## Coiled-coil domain-containing protein 190 (Ccdc190) in Mus musculus

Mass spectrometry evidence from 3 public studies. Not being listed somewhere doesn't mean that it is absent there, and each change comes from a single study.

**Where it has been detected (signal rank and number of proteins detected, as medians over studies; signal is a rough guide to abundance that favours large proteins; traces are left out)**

astrocytes | rank 3200 of 5500 (1 study)

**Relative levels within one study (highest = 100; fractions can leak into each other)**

dorsal root ganglion 100, dorsal spinal cord 38

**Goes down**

kidney of C57BL/6J mice; 4 weeks vs 1 week of age: 3.8× (n=10)

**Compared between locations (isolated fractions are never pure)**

Mus musculus; dorsal spinal cord vs dorsal root ganglia: 2.6× lower (n=6)